Fam118a (Protein FAM118A), Mus musculus

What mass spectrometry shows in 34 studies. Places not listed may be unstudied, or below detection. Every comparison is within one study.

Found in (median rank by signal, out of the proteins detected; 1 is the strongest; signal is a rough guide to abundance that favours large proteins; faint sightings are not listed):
- round spermatids: no. 1900 of 6100 (2 studies, 1800 to 2100)
- thoracic aorta: no. 3100 of 7900 (1 study)
- ML-1 cells: no. 3000 of 7000 (1 study)
- testis: no. 3600 of 7800 (4 studies, 2300 to 5000)
- late 1-cell embryo: no. 3000 of 5200 (2 studies, 2500 to 3500)
- embryonic stem cells: no. 3600 of 7200 (5 studies, 2500 to 4600)
- spermatocytes: no. 3500 of 7000 (1 study)
- MII oocytes: no. 3200 of 5200 (2 studies, 2800 to 3500)
- spermatogonia: no. 3800 of 7300 (1 study)
- γδT17 cells: no. 3600 of 6100 (1 study)
- retinal progenitor cells: no. 3200 of 4700 (1 study)
- MIN6 cells: no. 4700 of 8300 (1 study)
- ovary: no. 5000 of 7900 (1 study)
- C2C12 cells: no. 4900 of 7200 (1 study)
- CD8+ T cells: no. 5200 of 7700 (1 study)
- primary neurons: no. 6000 of 9200 (1 study)

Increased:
- aortic arch of 10-week-old mice (formalin-fixed, paraffin-embedded) | LmnaG609G/G609G progeria (Mmp13+/+) vs wild type | 2.3-fold (n=5)
- CD19+ B cells sorted from lymph nodes of adult C57BL/6 mice | LPS and IL-4 (24 h) vs naive | 1.9-fold (n=3)
- B cells purified from lymph nodes of adult C57BL/6 mice | anti-CD40 + IL-4 (40 h) vs naive | 2.1-fold (n=3)
- B cells purified from lymph nodes of adult C57BL/6 mice | anti-IgM + anti-CD40 + IL-4 (40 h) vs naive | 1.9-fold (n=3)
- mouse E14Tg2a embryonic stem cells | PD0325901 only (CHIR99021 withdrawn) for 3 days vs 2iL | 1.9-fold (n=3)
- epiblast-like cells differentiated for 48 h from mouse J1 embryonic stem cells vs naive mouse J1 embryonic stem cells cultured in 2i/LIF | epiblast-like cells (48 h differentiation) vs naive embryonic stem cells, both wild type | 1.7-fold (n=3)
- mouse MH22a hepatoma cells | tirapazamine-resistant subline (kept in 5 µM tirapazamine) vs parental line | 1.5-fold (n=3)
- sorted male germ cells from mouse testis | zygotene vs leptotene spermatocytes | 1.8-fold (n=3)
- sorted male germ cells from mouse testis | early diplotene vs late pachytene spermatocytes | 1.6-fold (n=3)

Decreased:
- whole aorta of Srf-floxed mice treated with tamoxifen | smooth muscle Srf knockout vs Cre-negative control | 1.6-fold (n=6)
- immortalized mouse embryonic fibroblasts | Clpp knockout vs control, both with non-targeting siRNA | quantified only in control (n=3)
- immortalized mouse embryonic fibroblasts | Lonp1 siRNA knockdown (48 h) vs non-targeting siRNA | quantified only in control (n=3)
- immortalized mouse embryonic fibroblasts | Clpp knockout plus Lonp1 knockdown vs control | quantified only in control (n=3)
- mouse Hepa1-6 hepatoma cells | 6-AN/Cys@ZIF-8 (24 h) vs untreated | 1.7-fold (n=4)
- Lin-negative leukemia stem cells sorted from spleens of leukemic mice | Slc6a6 (TauT) knockout vs wild type | 1.8-fold (n=5)
- lung of adult C57BL/6J mice | bleomycin (21 days) vs PBS, in wild type | 1.3-fold (n=3)
- quiescent primary lung fibroblasts from mice, grown to confluence in culture | 450 mOsm/l medium vs 350 mOsm/l control, both at 37 °C | 1.4-fold (n=2)
- testis of 21-month-old male C57BL/6J mice | young plasma sEV injection vs PBS injection | 1.5-fold (n=4)

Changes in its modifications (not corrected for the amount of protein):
- S311 phosphorylation (Q91YN1): quiescent primary lung fibroblasts from mice, grown to confluence in culture | 32 °C vs 37 °C, both in 350 mOsm/l medium | 1.8-fold higher (n=2)